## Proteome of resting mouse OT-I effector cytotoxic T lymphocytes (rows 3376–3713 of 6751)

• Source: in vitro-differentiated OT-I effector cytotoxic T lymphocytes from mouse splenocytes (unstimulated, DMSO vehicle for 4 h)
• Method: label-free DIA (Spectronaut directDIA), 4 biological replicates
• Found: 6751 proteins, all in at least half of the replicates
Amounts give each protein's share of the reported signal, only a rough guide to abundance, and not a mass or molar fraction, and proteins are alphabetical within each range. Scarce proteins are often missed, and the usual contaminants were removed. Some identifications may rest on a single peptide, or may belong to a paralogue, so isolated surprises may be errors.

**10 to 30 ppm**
TATA-box-binding protein-associated factor 4 (A0A2I3BPN6); ATP-binding cassette sub-family A member 6 (Abca6) [Q8K441]; ATP-binding cassette sub-family D member 3 (Abcd3) [P55096]; Activator of basal transcription 1 (Abt1) [Q9QYL7]; Short/branched chain specific acyl-CoA dehydrogenase, mitochondrial (Acadsb) [Q9DBL1]; Acyl-coenzyme A thioesterase 11 (Acot11) [Q8VHQ9]; Acetyl-coenzyme A synthetase, cytoplasmic (Acss2) [Q9QXG4]; Disintegrin and metalloproteinase domain-containing protein 8 (Adam8) [Q05910]; ArfGAP with dual PH domains 1 (Adap1) [E9PY16]; ADP-ribosylhydrolase ARH3 (Adprs) [Q8CG72]; N(4)-(beta-N-acetylglucosaminyl)-L-asparaginase (Aga) [Q64191]; 1-acyl-sn-glycerol-3-phosphate acyltransferase delta (Agpat4) [Q8K4X7]; Dolichyl pyrophosphate Glc1Man9GlcNAc2 alpha-1,3-glucosyltransferase (Alg8) [Q6P8H8]; Anaphase-promoting complex subunit 7 (Anapc7) [Q9WVM3]; Ankyrin repeat domain-containing protein 13A (Ankrd13a) [Q80UP5]; AP-2 complex subunit sigma (Ap2s1) [P62743]; DCC-interacting protein 13-beta (Appl2) [Q8K3G9]; ADP-ribosylation factor GTPase-activating protein 1 (Arfgap1) [Q9EPJ9]; Rho GTPase-activating protein 25 (Arhgap25) [Q8BYW1]; Rho GTPase-activating protein 26 (Arhgap26) [Q6ZQ82]; E3 ubiquitin-protein ligase ARIH2 (Arih2) [Q9Z1K6]; ADP-ribosylation factor-like protein 6-interacting protein 1 (Arl6ip1) [Q9JKW0].
ADP-ribosylation factor-like protein 8B (Arl8b) [Q9CQW2]; Armadillo repeat-containing protein 6 (Armc6) [Q8BNU0]; ATP synthase F(0) complex subunit j, mitochondrial (Atp5mj) [P56379]; V-type proton ATPase subunit d 1 (Atp6v0d1) [P51863]; ATP synthase mitochondrial F1 complex assembly factor 2 (Atpaf2) [Q91YY4]; Serine/threonine-protein kinase ATR (Atr) [Q9JKK8]; Aurora kinase A (Aurka) [P97477]; BPTF-associated chromatin complex component 1 (Bacc1) [Q9DCT6]; Basic leucine zipper transcriptional factor ATF-like 3 (Batf3) [Q9D275]; Bromodomain adjacent to zinc finger domain protein 2A (Baz2a) [Q91YE5]; B-cell lymphoma/leukemia 11B (Bcl11b) [Q99PV8]; BMP-2-inducible protein kinase (Bmp2k) [Q91Z96]; Serine/threonine-protein kinase B-raf (Braf) [P28028]; Breast cancer type 1 susceptibility protein homolog (Brca1) [P48754]; Bromodomain-containing protein 7 (Brd7) [O88665]; Mitotic checkpoint serine/threonine-protein kinase BUB1 beta (Bub1b) [Q9Z1S0]; 3-oxoacyl-[acyl-carrier-protein] reductase (Cbr4) [Q91VT4]; Chromobox protein homolog 1 (Cbx1) [P83917]; G1/S-specific cyclin-D3 (Ccnd3) [P30282]; Vacuolar fusion protein CCZ1 homolog (Ccz1) [Q8C1Y8]; Early activation antigen CD69 (Cd69) [P37217]; Translation initiation factor eIF2 assembly protein (Cdc123) [Q8CII2].
Centrosome-associated protein CEP250 (Cep250) [Q60952]; Chromodomain-helicase-DNA-binding protein 1 (Chd1) [P40201]; Calcineurin B homologous protein 1 (Chp1) [P61022]; Chromatin accessibility complex protein 1 (Chrac1) [Q9JKP8]; Polyribonucleotide 5'-hydroxyl-kinase Clp1 (Clp1) [Q99LI9]; Clathrin light chain B (Cltb) [Q6IRU5]; Protein CMSS1 (Cmss1) [Q9CZT6]; CKLF-like MARVEL transmembrane domain-containing protein 6 (Cmtm6) [Q9CZ69]; CCR4-NOT transcription complex subunit 11 (Cnot11) [Q9CWN7]; Protein canopy homolog 3 (Cnpy3) [Q9DAU1]; Centriolin (Cntrl) [A2AL36]; Cytochrome c oxidase assembly factor 3 homolog, mitochondrial (Coa3) [Q9D2R6]; Cordon-bleu protein-like 1 (Cobll1) [Q3UMF0]; Conserved oligomeric Golgi complex subunit 4 (Cog4) [Q8R1U1]; Conserved oligomeric Golgi complex subunit 6 (Cog6) [Q8R3I3]; Carnitine O-palmitoyltransferase 1, liver isoform (Cpt1a) [P97742]; Cytotoxic and regulatory T-cell molecule (Crtam) [Q149L7]; Quinone oxidoreductase-like protein 1 (Cryzl1) [Q921W4]; Casein kinase I isoform delta (Csnk1d) [Q9DC28]; Casein kinase I isoform gamma-1 (Csnk1g1) [Q8BTH8]; Cystatin-C (Cst3) [P21460]; Ubiquitin carboxyl-terminal hydrolase CYLD (Cyld) [Q80TQ2].
CYFIP-related Rac1 interactor A (Cyria) [Q8BHZ0]; INO80 complex subunit E (D3Z3H0); DENN domain-containing protein 4B (Dennd4b) [Q3U1Y4]; Deoxyhypusine synthase (Dhps) [Q3TXU5]; Protein diaphanous homolog 2 (Diaph2) [O70566]; Divergent protein kinase domain 2A (Dipk2a) [Q3USZ8]; Disks large homolog 1 (Dlg1) [Q811D0]; DNA methyltransferase 1-associated protein 1 (Dmap1) [Q9JI44]; Deoxyhypusine hydroxylase (Dohh) [Q99LN9]; Docking protein 1 (Dok1) [P97465]; Transcription factor E2F4 (E2f4) [Q8R0K9]; NCK-associated protein 5 (E9QAE1); Histone-lysine N-methyltransferase EHMT1 (Ehmt1) [Q5DW34]; Histone-lysine N-methyltransferase EHMT2 (Ehmt2) [Q9Z148]; Probable RNA-binding protein EIF1AD (Eif1ad) [Q3THJ3]; Eukaryotic translation initiation factor 4E transporter (Eif4enif1) [Q9EST3]; Very long chain fatty acid elongase 5 (Elovl5) [Q8BHI7]; ER membrane protein complex subunit 4 (Emc4) [Q9CZX9]; Echinoderm microtubule-associated protein-like 3 (Eml3) [Q8VC03]; Endonuclease G, mitochondrial (Endog) [O08600]; Enolase-phosphatase E1 (Enoph1) [Q8BGB7]; Epsin-1 (Epn1) [Q80VP1].
Erbin (Erbin) [Q80TH2]; General transcription and DNA repair factor IIH helicase/translocase subunit XPB (Ercc3) [P49135]; Protein C-ets-1 (Ets1) [P27577]; Exocyst complex component 1 (Exoc1) [Q8R3S6]; Exocyst complex component 5 (Exoc5) [Q3TPX4]; Fumarylacetoacetase (Fah) [P35505]; Fas apoptotic inhibitory molecule 1 (Faim) [Q9WUD8]; Protein FAM50A (Fam50a) [Q9WV03]; Adrenodoxin, mitochondrial (Fdx1) [P46656]; Fermitin family homolog 2 (Fermt2) [Q8CIB5]; FGFR1 oncogene partner 2 homolog (Fgfr1op2) [Q9CRA9]; Polyphosphoinositide phosphatase (Fig4) [Q91WF7]; Forkhead box protein P1 (Foxp1) [P58462]; Alpha-ketoglutarate-dependent dioxygenase FTO (Fto) [Q8BGW1]; Tissue alpha-L-fucosidase (Fuca1) [Q99LJ1]; Glyceraldehyde-3-phosphate dehydrogenase, testis-specific (Gapdhs) [Q64467]; Glutamate--cysteine ligase catalytic subunit (Gclc) [P97494]; Ribosome-releasing factor 2, mitochondrial (Gfm2) [Q8R2Q4]; DNA replication complex GINS protein PSF1 (Gins1) [Q9CZ15]; DNA replication complex GINS protein PSF3 (Gins3) [Q9CY94]; ARF GTPase-activating protein GIT1 (Git1) [Q68FF6]; Glycerol kinase (Gk) [Q64516].
Alpha-galactosidase A (Gla) [P51569]; Glutaredoxin-related protein 5, mitochondrial (Glrx5) [Q80Y14]; Glucocorticoid modulatory element-binding protein 1 (Gmeb1) [Q9JL60]; Glucocorticoid modulatory element-binding protein 2 (Gmeb2) [P58929]; Guanine nucleotide-binding protein-like 3-like protein (Gnl3l) [Q6PGG6]; GPI-anchor transamidase component GPAA1 (Gpaa1) [Q9WTK3]; G protein-regulated inducer of neurite outgrowth 3 (Gprin3) [Q8BWS5]; Protein Aster-A (Gramd1a) [Q8VEF1]; G-rich sequence factor 1 (Grsf1) [Q8C5Q4]; Glutathione synthetase (Gss) [P51855]; Glutathione S-transferase kappa 1 (Gstk1) [Q9DCM2]; General transcription factor IIH subunit 2 (Gtf2h2) [Q9JIB4]; GTP-binding protein 2 (Gtpbp2) [Q3UJK4]; Granzyme G (Gzmg) [P13366]; H-2 class I histocompatibility antigen, D-37 alpha chain (H2-T23) [P06339]; Histidine--tRNA ligase, mitochondrial (Hars2) [Q99KK9]; HAUS augmin-like complex subunit 4 (Haus4) [Q8BFT2]; Haloacid dehalogenase-like hydrolase domain-containing 5 (Hdhd5) [Q91WM2]; Hemogen (Hemgn) [Q9ERZ0]; Protein HGH1 homolog (Hgh1) [Q8C3I8]; Protein HIRA (Hira) [Q61666]; HIRA-interacting protein 3 (Hirip3) [Q8BLH7].
Homeobox protein Hox-C8 (Hoxc8) [P09025]; Estradiol 17-beta-dehydrogenase 11 (Hsd17b11) [Q9EQ06]; Intercellular adhesion molecule 1 (Icam1) [P13597]; Inducible T-cell costimulator (Icos) [Q9WVS0]; Integrator complex subunit 12 (Ints12) [Q9D168]; Integrator complex subunit 14 (Ints14) [Q8R3P6]; Integrator complex subunit 2 (Ints2) [Q80UK8]; Interferon regulatory factor 2-binding protein 1 (Irf2bp1) [Q8R3Y8]; Interferon-stimulated 20 kDa exonuclease-like 2 (Isg20l2) [Q3U1G5]; Pre-mRNA-splicing factor ISY1 homolog (Isy1) [Q69ZQ2]; Integrin alpha-6 (Itga6) [Q61739]; Tyrosine-protein kinase ITK/TSK (Itk) [Q03526]; Integral membrane protein 2B (Itm2b) [O89051]; Influenza virus NS1A-binding protein homolog (Ivns1abp) [Q920Q8]; Angio-associated migratory protein (J3QN89); Lysine-specific demethylase 5C (Kdm5c) [P41230]; DNA/RNA-binding protein KIN17 (Kin) [Q8K339]; Kinesin light chain 3 (Klc3) [Q91W40]; Keratin, type I cytoskeletal 19 (Krt19) [P19001]; Keratin, type II cytoskeletal 8 (Krt8) [P11679]; Kinase suppressor of Ras 1 (Ksr1) [Q61097]; Protein KTI12 homolog (Kti12) [Q9D1R2].
Protein lin-7 homolog C (Lin7c) [O88952]; Hormone-sensitive lipase (Lipe) [P54310]; Mitogen-activated protein kinase 9 (Mapk9) [Q9WTU6]; Methyl-CpG-binding protein 2 (Mecp2) [Q9Z2D6]; Mediator of RNA polymerase II transcription subunit 14 (Med14) [A2ABV5]; 7SK snRNA methylphosphate capping enzyme (Mepce) [Q8K3A9]; tRNA (guanine-N(7)-)-methyltransferase (Mettl1) [Q9Z120]; MAX gene-associated protein (Mga) [A2AWL7]; MOB kinase activator 2 (Mob2) [Q8VI63]; Mortality factor 4-like protein 2 (Morf4l2) [Q9R0Q4]; Mitochondrial pyruvate carrier 2 (Mpc2) [Q9D023]; 55 kDa erythrocyte membrane protein (Mpp1) [P70290]; Myosin phosphatase Rho-interacting protein (Mprip) [P97434]; Large ribosomal subunit protein uL1m (Mrpl1) [Q99N96]; Large ribosomal subunit protein uL10m (Mrpl10) [Q3TBW2]; Large ribosomal subunit protein uL2m (Mrpl2) [Q9D773]; Large ribosomal subunit protein uL24m (Mrpl24) [Q9CQ06]; Large ribosomal subunit protein bL28m (Mrpl28) [Q9D1B9]; Large ribosomal subunit protein mL41 (Mrpl41) [Q9CQN7]; Large ribosomal subunit protein mL44 (Mrpl44) [Q9CY73]; Large ribosomal subunit protein mL45 (Mrpl45) [Q9D0Q7]; Large ribosomal subunit protein mL49 (Mrpl49) [Q9CQ40].
Large ribosomal subunit protein mL62 (Mrpl58) [Q8R035]; Small ribosomal subunit protein bS16m (Mrps16) [Q9CPX7]; Small ribosomal subunit protein mS40 (Mrps18b) [Q99N84]; Small ribosomal subunit protein bS1m (Mrps28) [Q9CY16]; Small ribosomal subunit protein bS6m (Mrps6) [P58064]; Ribosome-recycling factor, mitochondrial (Mrrf) [Q9D6S7]; RNA-binding protein Musashi homolog 2 (Msi2) [Q920Q6]; Phosphatidylinositol-3-phosphate phosphatase MTMR1 (Mtmr1) [Q9Z2C4]; Phosphatidylinositol-3,5-bisphosphate 3-phosphatase MTMR2 (Mtmr2) [Q9Z2D1]; Phosphatidylinositol-3,5-bisphosphate 3-phosphatase MTMR6 (Mtmr6) [Q8VE11]; Methionine synthase (Mtr) [A6H5Y3]; NGFI-A-binding protein 2 (Nab2) [Q61127]; Nucleus accumbens-associated protein 1 (Nacc1) [Q7TSZ8]; Condensin-2 complex subunit H2 (Ncaph2) [Q8BSP2]; Nuclear cap-binding protein subunit 2 (Ncbp2) [Q9CQ49]; Neutrophil cytosol factor 4 (Ncf4) [P97369]; Nck-associated protein 1 (Nckap1) [P28660]; NADH dehydrogenase [ubiquinone] 1 alpha subcomplex subunit 12 (Ndufa12) [Q7TMF3]; NADH dehydrogenase [ubiquinone] 1 alpha subcomplex subunit 7 (Ndufa7) [Q9Z1P6]; NADH dehydrogenase [ubiquinone] 1 beta subcomplex subunit 4 (Ndufb4) [Q9CQC7]; NADH dehydrogenase [ubiquinone] 1 beta subcomplex subunit 5, mitochondrial (Ndufb5) [Q9CQH3]; NADH dehydrogenase [ubiquinone] 1 beta subcomplex subunit 9 (Ndufb9) [Q9CQJ8].
NADH dehydrogenase [ubiquinone] 1 subunit C2 (Ndufc2) [Q9CQ54]; NADH dehydrogenase [ubiquinone] iron-sulfur protein 7, mitochondrial (Ndufs7) [Q9DC70]; Neurofilament heavy polypeptide (Nefh) [P19246]; Nuclear transcription factor Y subunit gamma (Nfyc) [P70353]; Nischarin (Nisch) [Q80TM9]; Deaminated glutathione amidase (Nit1) [Q8VDK1]; NAD(P) transhydrogenase, mitochondrial (Nnt) [Q61941]; Putative methyltransferase NSUN7 (Nsun7) [Q14AW5]; Diphosphoinositol polyphosphate phosphohydrolase 1 (Nudt3) [Q9JI46]; Origin recognition complex subunit 4 (Orc4) [O88708]; Origin recognition complex subunit 5 (Orc5) [Q9WUV0]; Poly(ADP-ribose) glycohydrolase (Parg) [O88622]; Protein mono-ADP-ribosyltransferase PARP10 (Parp10) [Q8CIE4]; Poly [ADP-ribose] polymerase 2 (Parp2) [O88554]; PAS domain-containing serine/threonine-protein kinase (Pask) [Q8CEE6]; mRNA (2'-O-methyladenosine-N(6)-)-methyltransferase (Pcif1) [P59114]; Pyruvate dehydrogenase protein X component, mitochondrial (Pdhx) [Q8BKZ9]; Chronophin (Pdxp) [P60487]; Peflin (Pef1) [Q8BFY6]; Protein pelota homolog (Pelo) [Q80X73]; Peroxisomal membrane protein 11B (Pex11b) [Q9Z210]; Peroxisomal targeting signal 1 receptor (Pex5) [O09012].
Polyhomeotic-like protein 3 (Phc3) [Q8CHP6]; Lysine-specific demethylase PHF2 (Phf2) [Q9WTU0]; Phosphatidylinositol 3-kinase catalytic subunit type 3 (Pik3c3) [Q6PF93]; Serine/threonine-protein kinase N2 (Pkn2) [Q8BWW9]; 1-phosphatidylinositol 4,5-bisphosphate phosphodiesterase beta-3 (Plcb3) [P51432]; Neurabin-2 (Ppp1r9b) [Q6R891]; Serine/threonine-protein phosphatase 2A 56 kDa regulatory subunit epsilon isoform (Ppp2r5e) [Q61151]; Exopolyphosphatase PRUNE1 (Prune1) [Q8BIW1]; Pituitary tumor-transforming gene 1 protein-interacting protein (Pttg1ip) [Q8R143]; Poliovirus receptor (Pvr) [Q8K094]; Splicing factor C9orf78 homolog (Q3TQI7); Rho guanine nucleotide exchange factor (GEF) 11 (Q68FM7); Queuine tRNA-ribosyltransferase catalytic subunit 1 (Qtrt1) [Q9JMA2]; Rab11 family-interacting protein 1 (Rab11fip1) [Q9D620]; Rab GTPase-activating protein 1 (Rabgap1) [A2AWA9]; Guanine nucleotide exchange factor MSS4 (Rabif) [Q91X96]; Rab-like protein 6 (Rabl6) [Q5U3K5]; RNA guanine-N7 methyltransferase activating subunit (Ramac) [Q9CQY2]; Ras GTPase-activating protein 2 (Rasa2) [P58069]; Ras GTPase-activating protein 3 (Rasa3) [Q60790]; Ras GTPase-activating protein 4 (Rasa4) [Q6PFQ7]; Ras and EF-hand domain-containing protein homolog (Rasef) [Q5RI75].
Ras association domain-containing protein 5 (Rassf5) [Q5EBH1]; Retinoblastoma-associated protein (Rb1) [P13405]; RNA-binding protein 5 (Rbm5) [Q91YE7]; RNA-binding motif protein, X-linked 2 (Rbmx2) [Q8R0F5]; MHC class II regulatory factor RFX1 (Rfx1) [P48377]; Rho-related GTP-binding protein RhoF (Rhof) [Q8BYP3]; Mitochondrial Rho GTPase 2 (Rhot2) [Q8JZN7]; Ribonuclease P protein subunit p40 (Rpp40) [Q8R1F9]; Ribosomal protein S6 kinase alpha-5 (Rps6ka5) [Q8C050]; Pseudouridylate synthase RPUSD2 (Rpusd2) [Q149F1]; RRP15-like protein (Rrp15) [Q9CYX7]; Ribosomal RNA-processing protein 8 (Rrp8) [Q9DB85]; Lysine-specific demethylase 9 (Rsbn1) [Q80T69]; RWD domain-containing protein 4 (Rwdd4) [Q9CPR1]; SAP30-binding protein (Sap30bp) [Q02614]; Lysosome membrane protein 2 (Scarb2) [O35114]; Saccharopine dehydrogenase-like oxidoreductase (Sccpdh) [Q8R127]; Protein scribble homolog (Scrib) [Q80U72]; Selenide, water dikinase 2 (Sephs2) [P97364]; Leukocyte elastase inhibitor A (Serpinb1a) [Q9D154]; Swi5-dependent recombination DNA repair protein 1 homolog (Sfr1) [Q8BP27]; Leucine-rich repeat protein SHOC-2 (Shoc2) [O88520].
Signal-induced proliferation-associated 1-like protein 1 (Sipa1l1) [Q8C0T5]; Src kinase-associated phosphoprotein 1 (Skap1) [Q3UUV5]; Peroxisomal membrane protein PMP34 (Slc25a17) [O70579]; Mitochondrial glutamate carrier 1 (Slc25a22) [Q9D6M3]; Solute carrier family 66 member 3 (Slc66a3) [Q8C6U2]; Schlafen family member 9 (Slfn9) [B1ARD6]; Structural maintenance of chromosomes protein 6 (Smc6) [Q924W5]; Synaptosomal-associated protein 29 (Snap29) [Q9ERB0]; Kinetochore protein Spc25 (Spc25) [Q3UA16]; Maspardin (Spg21) [Q9CQC8]; Mitochondrial inner membrane m-AAA protease component paraplegin (Spg7) [Q3ULF4]; SPRY domain-containing protein 4 (Spryd4) [Q91WK1]; Polyprenal reductase (Srd5a3) [Q9WUP4]; StAR-related lipid transfer protein 5 (Stard5) [Q9EPQ7]; Striatin-4 (Strn4) [P58404]; Syntaxin-12 (Stx12) [Q9ER00]; Syntaxin-4 (Stx4) [P70452]; Syntaxin-8 (Stx8) [O88983]; Synapse-associated protein 1 (Syap1) [Q9D5V6]; TAF6-like RNA polymerase II p300/CBP-associated factor-associated factor 65 kDa subunit 6L (Taf6l) [Q8R2K4]; Transcription initiation factor TFIID subunit 9 (Taf9) [Q8VI33]; TBC1 domain family, member 22B (Tbc1d22b) [Q80VE5].
TBC1 domain family member 9B (Tbc1d9b) [Q5SVR0]; Tubulin-specific chaperone cofactor E-like protein (Tbcel) [Q8C5W3]; F-box-like/WD repeat-containing protein TBL1X (Tbl1x) [Q9QXE7]; V-type proton ATPase subunit a (Tcirg1) [Q9JHF5]; Mitochondrial import inner membrane translocase subunit Tim10 (Timm10) [P62073]; Mitochondrial import inner membrane translocase subunit Tim23 (Timm23) [Q9WTQ8]; TERF1-interacting nuclear factor 2 (Tinf2) [Q9QXG9]; Transmembrane and coiled-coil domain-containing protein 6 (Tmco6) [Q8BQX5]; Transmembrane protein 11, mitochondrial (Tmem11) [Q8BK08]; Transmembrane protein 160 (Tmem160) [Q9D938]; Putative divalent cation/proton antiporter TMEM165 (Tmem165) [P52875]; Transmembrane protein 9B (Tmem9b) [Q9JJR8]; TNFAIP3-interacting protein 1 (Tnip1) [Q9WUU8]; Toll-interacting protein (Tollip) [Q9QZ06]; Trafficking protein particle complex subunit 1 (Trappc1) [Q5NCF2]; Trafficking protein particle complex subunit 12 (Trappc12) [Q8K2L8]; Trafficking protein particle complex subunit 13 (Trappc13) [Q3TIR1]; tRNA (guanine(26)-N(2))-dimethyltransferase (Trmt1) [Q3TX08]; Tumor protein p53-inducible protein 11 (Trp53i11) [Q4QQM4]; Pre-rRNA-processing protein TSR2 homolog (Tsr2) [Q8C8T8]; Tetratricopeptide repeat protein 5 (Ttc5) [Q99LG4]; Terminal uridylyltransferase 7 (Tut7) [Q5BLK4].
Thioredoxin reductase 2, mitochondrial (Txnrd2) [Q9JLT4]; Ubiquitin-like modifier-activating enzyme 5 (Uba5) [Q8VE47]; Ubiquitin-associated domain-containing protein 2 (Ubac2) [Q8R1K1]; Ubiquitin-conjugating enzyme E2 G1 (Ube2g1) [P62254]; Ubiquitin conjugation factor E4 A (Ube4a) [E9Q735]; Ubiquitin-like protein 3 (Ubl3) [Q9Z2M6]; Ubiquilin-4 (Ubqln4) [Q99NB8]; UBX domain-containing protein 2B (Ubxn2b) [Q0KL01]; UBX domain-containing protein 4 (Ubxn4) [Q8VCH8]; Ubiquitin carboxyl-terminal hydrolase isozyme L1 (Uchl1) [Q9R0P9]; Cytochrome b-c1 complex subunit 8 (Uqcrq) [Q9CQ69]; Unconventional prefoldin RPB5 interactor (Uri1) [Q3TLD5]; Vacuolar protein sorting-associated protein 45 (Vps45) [P97390]; Vesicle transport through interaction with t-SNAREs homolog 1B (Vti1b) [O88384]; WASH complex subunit 2 (Washc2) [Q6PGL7]; WASH complex subunit 4 (Washc4) [Q3UMB9]; WD repeat-containing protein 48 (Wdr48) [Q8BH57]; WD repeat-containing protein 70 (Wdr70) [Q3TWF6]; WD repeat-containing protein 89 (Wdr89) [Q9D0R9]; Exportin-6 (Xpo6) [Q924Z6]; YY1-associated factor 2 (Yaf2) [Q99LW6]; 3'-5' RNA helicase YTHDC2 (Ythdc2) [B2RR83].
Zinc finger and BTB domain-containing protein 1 (Zbtb1) [Q91VL9]; Zinc finger CCCH domain-containing protein 13 (Zc3h13) [E9Q784]; AN1-type zinc finger protein 6 (Zfand6) [Q9DCH6]; DBIRD complex subunit ZNF326 (Znf326) [O88291]; Zinc finger protein 330 (Znf330) [Q922H9]; E3 ubiquitin-protein ligase ZNF598 (Znf598) [Q80YR4]; Zinc finger protein 706 (Znf706) [Q9D115]; Zinc finger protein 830 (Znf830) [Q8R1N0].